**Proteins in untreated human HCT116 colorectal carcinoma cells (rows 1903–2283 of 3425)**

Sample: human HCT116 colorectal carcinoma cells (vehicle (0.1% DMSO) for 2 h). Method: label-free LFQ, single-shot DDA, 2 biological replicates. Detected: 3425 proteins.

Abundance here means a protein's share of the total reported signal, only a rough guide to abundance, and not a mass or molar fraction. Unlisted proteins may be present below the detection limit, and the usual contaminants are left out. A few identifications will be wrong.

NEK9 | 39 ppm
RELA | 39 ppm
KPNA3 | 39 ppm
SLC25A22 | 39 ppm
C12orf57 | 39 ppm
FANCI | 38 ppm
CISD1 | 38 ppm
STRN4 | 38 ppm
PAK1 | 38 ppm
SERPINB9 | 38 ppm
RRP15 | 38 ppm
MRPS27 | 38 ppm
GIPC1 | 38 ppm
ZMPSTE24 | 38 ppm
EXOSC2 | 38 ppm
CRIP2 | 38 ppm
TERF2IP | 38 ppm
MLEC | 38 ppm
KRR1 | 38 ppm
GMPPB | 38 ppm
GNG12 | 38 ppm
CAVIN1 | 38 ppm
TFCP2 | 38 ppm
ARL8A | 38 ppm
MRPS35 | 38 ppm
KIFBP | 38 ppm
MRPL38 | 38 ppm
TBC1D15 | 38 ppm
RSL24D1 | 37 ppm
MRPL24 | 37 ppm
AMPD2 | 37 ppm
SKIC8 | 37 ppm
MRPL19 | 37 ppm
WDR46 | 37 ppm
LAMTOR1 | 37 ppm
NOP14 | 37 ppm
SAMM50 | 37 ppm
PYCR3 | 37 ppm
ARHGEF7 | 37 ppm
NOC3L | 37 ppm
ANAPC7 | 37 ppm
PRPF31 | 37 ppm
MRPL47 | 37 ppm
DNAJC3 | 37 ppm
NUP88 | 37 ppm
SEC24A | 37 ppm
NUCB2 | 37 ppm
POFUT1 | 37 ppm
CPD | 37 ppm
POLE3 | 36 ppm
XRCC1 | 36 ppm
CTNNBL1 | 36 ppm
CRTAP | 36 ppm
YARS2 | 36 ppm
GLUL | 36 ppm
UTP3 | 36 ppm
PWP2 | 36 ppm
IRF2BPL | 36 ppm
KLC2 | 36 ppm
UBL5 | 36 ppm
MOB1A | 36 ppm
NDUFA12 | 36 ppm
EMC2 | 36 ppm
RCL1 | 36 ppm
COX20 | 36 ppm
MRPS16 | 36 ppm
RAVER1 | 36 ppm
CFAP20 | 36 ppm
ZNF185 | 36 ppm
SRPRB | 36 ppm
ALDH16A1 | 36 ppm
IST1 | 36 ppm
SEC61A1 | 36 ppm
NDUFA7 | 36 ppm
PSMF1 | 35 ppm
GFPT1 | 35 ppm
BMI1/PCGF2 | 35 ppm
PM20D2 | 35 ppm
MRPS23 | 35 ppm
POLDIP3 | 35 ppm
CARHSP1 | 35 ppm
SEPTIN8 | 35 ppm
PRKRA | 35 ppm
NFU1 | 35 ppm
NCOA5 | 35 ppm
PPIG | 35 ppm
IRGQ | 35 ppm
RNF2 | 35 ppm
GNAT3 | 35 ppm
NOL9 | 35 ppm
AGFG1 | 35 ppm
TMEM33 | 35 ppm
NCAPG | 35 ppm
HTATIP2 | 35 ppm
DHX36 | 35 ppm
MGST3 | 34 ppm
MRPL44 | 34 ppm
SCYL1 | 34 ppm
TRIR | 34 ppm
IGBP1 | 34 ppm
NDUFV3 | 34 ppm
SCAMP2 | 34 ppm
RLIG1 | 34 ppm
PTER | 34 ppm
SCO1 | 34 ppm
MSI2 | 34 ppm
LPP | 34 ppm
FXR2 | 34 ppm
NUDT2 | 34 ppm
TRIM33 | 34 ppm
ARIH1 | 34 ppm
RABEPK | 34 ppm
PRIM1 | 34 ppm
POMP | 34 ppm
TTC4 | 34 ppm
WRNIP1 | 34 ppm
TRAPPC3 | 34 ppm
HNRNPLL | 34 ppm
MKI67 | 34 ppm
TIGAR | 33 ppm
PRPSAP2 | 33 ppm
SYPL1 | 33 ppm
SLC25A10 | 33 ppm
C9orf78 | 33 ppm
HPF1 | 33 ppm
HMOX2 | 33 ppm
PUS1 | 33 ppm
ABI1 | 33 ppm
DBI | 33 ppm
MRPL58 | 33 ppm
SPTLC2 | 33 ppm
DOHH | 33 ppm
KGD4 | 33 ppm
AGL | 33 ppm
TTC27 | 33 ppm
DUSP12 | 33 ppm
HELLS | 33 ppm
TOR1AIP1 | 33 ppm
TRMT6 | 33 ppm
ZFPL1 | 33 ppm
ABHD11 | 33 ppm
SDF2 | 33 ppm
MEMO1 | 33 ppm
THYN1 | 33 ppm
ATG3 | 33 ppm
UBQLN4 | 33 ppm
FIS1 | 32 ppm
MRPL53 | 32 ppm
HAGH | 32 ppm
RAB13 | 32 ppm
TMA16 | 32 ppm
EXOSC1 | 32 ppm
SULT1A4/SULT1A3 | 32 ppm
PPAN | 32 ppm
ANKFY1 | 32 ppm
DOCK7 | 32 ppm
MRPL17 | 32 ppm
CUL2 | 32 ppm
HM13 | 32 ppm
CD2BP2 | 32 ppm
IDH3G | 31 ppm
KRAS | 31 ppm
CPSF2 | 31 ppm
IPO8 | 31 ppm
MRPL28 | 31 ppm
MDN1 | 31 ppm
CRNKL1 | 31 ppm
MTPAP | 31 ppm
CRELD2 | 31 ppm
PTP4A2 | 31 ppm
GATAD2B | 31 ppm
CDH3 | 31 ppm
PARP4 | 31 ppm
STAG2 | 31 ppm
IMP3 | 31 ppm
THOC2 | 31 ppm
GSK3B | 31 ppm
YJU2 | 31 ppm
AP2A2 | 31 ppm
STAM | 31 ppm
ABCD3 | 31 ppm
KRI1 | 31 ppm
PRCP | 31 ppm
HIP1R | 30 ppm
DNAJA3 | 30 ppm
ADD1 | 30 ppm
OCIAD2 | 30 ppm
THOC3 | 30 ppm
P4HA1 | 30 ppm
M6PR | 30 ppm
C11orf54 | 30 ppm
RRAS2 | 30 ppm
BRAT1 | 30 ppm
ITGA3 | 30 ppm
CNP | 30 ppm
PITPNA | 30 ppm
ARMC6 | 30 ppm
GOPC | 30 ppm
PRP4K | 30 ppm
MRFAP1 | 30 ppm
MRPL27 | 30 ppm
EREG | 30 ppm
RAMAC | 30 ppm
EIF2B3 | 30 ppm
AK3 | 30 ppm
SLC39A14 | 30 ppm
OTUD6B | 30 ppm
KIF2C | 30 ppm
CASP3 | 30 ppm
MRPL49 | 30 ppm
STT3A | 30 ppm
PTGR2 | 29 ppm
CAMK2D | 29 ppm
SLC25A13 | 29 ppm
MPI | 29 ppm
VAPB | 29 ppm
CSNK1A1 | 29 ppm
UQCR10 | 29 ppm
AGO2 | 29 ppm
FBXO2 | 29 ppm
CYP51A1 | 29 ppm
KIF2A | 29 ppm
EXOSC5 | 29 ppm
WDR82 | 29 ppm
ZNF428 | 29 ppm
NOL7 | 29 ppm
PTPN23 | 29 ppm
ARFIP2 | 29 ppm
NENF | 29 ppm
PPP2R1B | 29 ppm
SHPK | 29 ppm
GIT1 | 29 ppm
MXRA7 | 29 ppm
CCDC25 | 29 ppm
SAP30BP | 28 ppm
GNPDA2 | 28 ppm
PIN4 | 28 ppm
ASRGL1 | 28 ppm
CD2AP | 28 ppm
NXF1 | 28 ppm
TPP1 | 28 ppm
PPT1 | 28 ppm
POLR1G | 28 ppm
RAB18 | 28 ppm
ARPC5L | 28 ppm
PCID2 | 28 ppm
GADD45GIP1 | 28 ppm
FASTKD2 | 28 ppm
HINT2 | 28 ppm
DCP1A | 28 ppm
TAX1BP3 | 28 ppm
MRPL2 | 28 ppm
PPP2R5D | 28 ppm
CDC42BPB | 28 ppm
SH3BP1 | 28 ppm
PSME4 | 28 ppm
DCK | 28 ppm
CHAMP1 | 28 ppm
SRA1 | 28 ppm
DHX16 | 28 ppm
GTF2B | 28 ppm
GPHN | 28 ppm
THG1L | 28 ppm
UBXN7 | 28 ppm
OGFOD1 | 28 ppm
ENOPH1 | 28 ppm
OXSR1 | 28 ppm
PRKAA1 | 27 ppm
ATAD1 | 27 ppm
UBQLN2 | 27 ppm
UTP6 | 27 ppm
DPF2 | 27 ppm
ARMT1 | 27 ppm
TRIM47 | 27 ppm
ERCC6L | 27 ppm
PTK2 | 27 ppm
RAB1A | 27 ppm
RBM47 | 27 ppm
ADPRS | 27 ppm
MRPL48 | 27 ppm
PAF1 | 27 ppm
ITGA2 | 27 ppm
C8orf33 | 27 ppm
TRMT1L | 27 ppm
LAMTOR5 | 27 ppm
KTN1 | 27 ppm
ZC3H11A | 27 ppm
GYS1 | 26 ppm
RTF1 | 26 ppm
SEC24B | 26 ppm
RBP1 | 26 ppm
POLR2G | 26 ppm
COLGALT1 | 26 ppm
SPCS2 | 26 ppm
SUPT4H1 | 26 ppm
KIF23 | 26 ppm
PCYOX1 | 26 ppm
DPP9 | 26 ppm
P3H1 | 26 ppm
B2M | 26 ppm
SAAL1 | 26 ppm
NELFA | 26 ppm
DLG1 | 26 ppm
PDCD2L | 26 ppm
ZC3HC1 | 26 ppm
GCA | 26 ppm
XAB2 | 26 ppm
C8orf82 | 26 ppm
SMN1 | 26 ppm
LARP7 | 26 ppm
CUL4A | 26 ppm
NCBP2 | 26 ppm
KIF4A/KIF4B | 26 ppm
SPINT1 | 26 ppm
NACC1 | 26 ppm
TCAF1 | 26 ppm
DHX38 | 26 ppm
RANBP9 | 26 ppm
PML | 26 ppm
CSRP2 | 26 ppm
RBM15 | 26 ppm
GLRX5 | 26 ppm
CTU2 | 26 ppm
CHCHD6 | 26 ppm
ATP5ME | 25 ppm
VAMP8 | 25 ppm
PAIP2 | 25 ppm
MIPEP | 25 ppm
IGF2R | 25 ppm
UBR7 | 25 ppm
NUDT9 | 25 ppm
NAPA | 25 ppm
RAB3GAP2 | 25 ppm
ASH2L | 25 ppm
BAG5 | 25 ppm
GOLGB1 | 25 ppm
MRPL50 | 25 ppm
NOP53 | 25 ppm
PRPF38A | 25 ppm
AP3S1 | 25 ppm
YY1 | 25 ppm
RABGGTA | 25 ppm
PPP4R3A | 25 ppm
TXLNG | 25 ppm
SMARCB1 | 25 ppm
SNX12 | 25 ppm
YAP1 | 25 ppm
NUBP1 | 25 ppm
RING1 | 25 ppm
YTHDC1 | 25 ppm
PDHX | 25 ppm
UBR5 | 25 ppm
SRP54 | 25 ppm
DBR1 | 25 ppm
TM9SF3 | 25 ppm
PDCL3 | 25 ppm
SMARCD2 | 24 ppm
RAB3GAP1 | 24 ppm
GNS | 24 ppm
MTA1 | 24 ppm
SCAMP1 | 24 ppm
NSUN5 | 24 ppm
NDUFS4 | 24 ppm
FKBP10 | 24 ppm
ACTR1B | 24 ppm
ARFGAP2 | 24 ppm
NPC2 | 24 ppm
NDUFB1 | 24 ppm
NIF3L1 | 24 ppm
DDI2 | 24 ppm
FERMT1 | 24 ppm
ERI1 | 24 ppm
AQR | 24 ppm
LSM14B | 24 ppm
EIPR1 | 24 ppm
FAF1 | 24 ppm
PPP1R12A | 24 ppm
POLR2E | 23 ppm
CDK4 | 23 ppm
UBE4A | 23 ppm
FERMT2 | 23 ppm